== ACCS – 1-aminocyclopropane-1-carboxylate synthase-like protein 1 in Homo sapiens [Q96QU6] ==

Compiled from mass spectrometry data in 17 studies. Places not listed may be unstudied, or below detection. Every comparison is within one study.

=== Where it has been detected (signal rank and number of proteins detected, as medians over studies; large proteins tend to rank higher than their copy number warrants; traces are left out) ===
JSQ-3 cells | rank 920 of 3300 (1 study)
SCC61 cells | rank 1200 of 3300 (1 study)
SQ20B cells | rank 1300 of 3200 (1 study)
choroid plexus organoids | rank 3500 of 6300 (1 study)
SEM cells | rank 5200 of 8100 (1 study)
MDA-MB-468 cells | rank 7200 of 11000 (1 study)

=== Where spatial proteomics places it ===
cytosol | NCI-H2009 cells

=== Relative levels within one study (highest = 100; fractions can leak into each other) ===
MDA-MB-468 cells 100, HCC1937 cells 88, HCC1599 cells 72, MDA-MB-453 cells 71, down to MDA-MB-231 cells 52
REH cells 100, SUP-B15 cells 86, SEM cells 85, Kasumi-2 cells 83, down to RPMI-8402 cells 13

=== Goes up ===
human A431 epidermoid carcinoma cells | gefitinib (48 h) vs untreated, both with control siRNA | 1.4-fold (n=3)
human A431 epidermoid carcinoma cells | gefitinib (24 h) vs untreated, both with BCL6 siRNA | 1.4-fold (n=3)
human A431 epidermoid carcinoma cells | gefitinib (48 h) vs untreated, both with BCL6 siRNA | 1.6-fold (n=3)
human A549 lung adenocarcinoma cells | bleomycin (60 ug/mL, 72 h) vs DMSO control | 1.7-fold (n=5)
human HCC827 lung adenocarcinoma cells | gefitinib-resistant HCC827/GR vs parental HCC827 | quantified only in GR resistant (n=3)
human MCF-7 breast cancer cells FACS-sorted from 3D spheroids | co-culture with neural progenitor cells vs spheroids alone | 5.3-fold (n=4)
human PANC-1 pancreatic cancer cells | RMC-7977 (168 h) vs DMSO | 2.8-fold (n=3)
human SH-SY5Y neuroblastoma cells | differentiation for 10 days vs undifferentiated, wild type | 1.8-fold (n=3)

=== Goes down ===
human induced pluripotent stem cells 201B7 vs human dermal fibroblasts HDF1388 in culture | iPSC 201B7 vs parental dermal fibroblasts | quantified only in Fibroblasts (n=3)
early-stage non-small cell lung cancer tumours | squamous cell carcinoma vs adenocarcinoma | 1.3-fold (n=32)
early-stage non-small cell lung cancer tumours | large cell carcinoma vs adenocarcinoma | 1.4-fold (n=22)
human UM-Chor1 chordoma cells expressing Cas9 | TBXT-inhibiting DARPin D4 vs control DARPin E3_5, both with IGFBP3 knockout | quantified only in IGFBP3 KO (n=3)
tissue-engineered human veins | reconditioning with whole blood vs decellularized | 1.4-fold (n=15)